# Saccharomyces cerevisiae RPL4A – Large ribosomal subunit protein uL4A [P10664]

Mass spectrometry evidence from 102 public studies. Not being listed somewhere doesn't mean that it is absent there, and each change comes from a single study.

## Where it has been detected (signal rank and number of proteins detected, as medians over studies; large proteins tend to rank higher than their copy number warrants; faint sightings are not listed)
• cultured cells | rank 59 of 2700 (82 studies, middle half 30 to 140)
• yeast bread (Triticum aestivum with Saccharomyces cerevisiae) | rank 150 of 1400 (1 study)
• colonies | rank 470 of 2500 (1 study)

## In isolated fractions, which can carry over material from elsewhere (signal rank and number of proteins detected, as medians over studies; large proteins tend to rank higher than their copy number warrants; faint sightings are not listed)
• cultured cells, 78,000 g pellet | rank 1 of 2800 (1 study)
• cultured cells, 24,000 g pellet | rank 2 of 3400 (1 study)
• cultured cells, 12,000 g pellet | rank 4 of 3600 (1 study)
• cultured cells, insoluble fraction | rank 4 of 3000 (2 studies)
• cultured cells, size-exclusion fraction 5 (high molecular weight) | rank 2 of 610 (1 study)
• cultured cells, size-exclusion fraction 6 (high molecular weight) | rank 2 of 580 (1 study)
• cultured cells, 6,000 g pellet | rank 6 of 4000 (1 study)
• cultured cells, 1,000 g pellet | rank 6 of 3900 (1 study)
• cultured cells, ribosomes | rank 5 of 1900 (1 study)
• cultured cells, 3,000 g pellet | rank 9 of 3900 (1 study)
• cultured cells, cytosol | rank 9 of 2600 (1 study)
• cultured cells, soluble fraction | rank 16 of 2200 (4 studies, 13 to 25)
• cultured cells, nucleus | rank 25 of 3400 (1 study)
• cultured cells, pellet fraction (high molecular weight complexes) | rank 25 of 830 (1 study)
• cultured cells, chromatin | rank 73 of 4300 (2 studies, 32 to 110)
• cultured cells, monosome fraction F1 | rank 130 of 1000 (1 study)
• cultured cells, mitochondria | rank 230 of 2800 (3 studies, 210 to 230)
• cultured cells, vacuoles | rank 180 of 1600 (4 studies, 160 to 230)
• cultured cells, vacuolar membrane | rank 240 of 2600 (1 study)
• cultured cells, carbonate-washed membranes | rank 600 of 2900 (1 study)
• cultured cells, crude membranes | rank 780 of 3500 (1 study)

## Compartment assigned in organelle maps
• ribosome | yeast cells

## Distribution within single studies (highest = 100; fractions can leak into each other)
• fractions of cultured cells: carbonate-washed membranes 100, crude membranes 75, whole 34, ER membranes, Rtn1 immunoisolation 27
• fractions of cultured cells: 100 kDa filter retentate 100, 30 kDa filter retentate 5, 50 kDa filter retentate 4
• fractions of cultured cells: 78,000 g pellet 100, 24,000 g pellet 40, cytosol 29, 12,000 g pellet 21, down to 6,000 g pellet 16

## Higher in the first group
• sucrose gradient fractions of formaldehyde-crosslinked cytoplasmic extracts from Saccharomyces cerevisiae BY4741 cells | 0.45 mM H2O2 (15 min) vs untreated, monosome fraction | 9.5x (n=4)
• sucrose gradient fractions of formaldehyde-crosslinked cytoplasmic extracts from Saccharomyces cerevisiae BY4741 cells | 10 mM 3-AT (15 min) vs untreated, monosome fraction | 9.2x (n=4)

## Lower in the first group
• wild-type Saccharomyces cerevisiae cells grown in SCD medium | tunicamycin (4 h) vs untreated | 2x (n=4)
• wild-type Saccharomyces cerevisiae cells grown in SCD medium | rpn4 deletion vs wild type, both untreated | 1.6x (n=4)
• wild-type Saccharomyces cerevisiae cells grown in SCD medium | tunicamycin (4 h) vs untreated, in rpn4 deletion cells | 1.5x (n=4)
• soluble fraction of Saccharomyces cerevisiae cultures | 37 °C for 30 min then recovery at 25 °C vs 25 °C | 1.6x (n=3)
• soluble fraction of Saccharomyces cerevisiae cultures | 42 °C for 30 min then recovery at 25 °C vs 25 °C | 1.7x (n=3)
• Saccharomyces cerevisiae chemostat cultures at dilution rate 0.2 per hour | nitrogen limitation (C/N 30) vs carbon limitation | 1.6x (n=2)
• Saccharomyces cerevisiae chemostat cultures at dilution rate 0.2 per hour | nitrogen limitation (C/N 50) vs carbon limitation | 1.8x (n=2)
• Saccharomyces cerevisiae cells grown in synthetic complete glucose medium | ups1Δ vs wild type | 1.9x (n=4)
• Saccharomyces cerevisiae cells | 42 °C for 60 min vs 25 °C, Hsf1-depleted Msn2/4-deleted cells | 2.2x (n=3)
• Saccharomyces cerevisiae cells | Hsf1 depletion with Msn2/Msn4 deletion vs wild type, at 37 °C for 60 min | 1.8x (n=3)
• Saccharomyces cerevisiae BY4741 yeast cells | spe1 deletion vs wild type, both under 6 h nitrogen starvation | 8.8x (n=4)
• whole-cell homogenate of Saccharomyces cerevisiae (strain SSY122) cells grown in SCD medium | 8 mM DTT (2 h) vs untreated | 2x (n=3)
• whole-cell homogenate of Saccharomyces cerevisiae (strain SSY122) cells grown in SCD medium | 2 ug/ml tunicamycin (3 h) vs untreated | 1.7x (n=3)

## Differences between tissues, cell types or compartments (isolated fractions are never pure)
• high-speed sedimentation fractions of cross-linked lysate of Saccharomyces cerevisiae cells expressing Myc-tagged Tpk3 | pellet vs supernatant fraction, unstressed | 1.9x lower (n=3)

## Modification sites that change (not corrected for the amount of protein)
• S293 phosphorylation (P10664): Saccharomyces cerevisiae BY4741 cells | starvation vs exponential growth | 2x lower (n=2)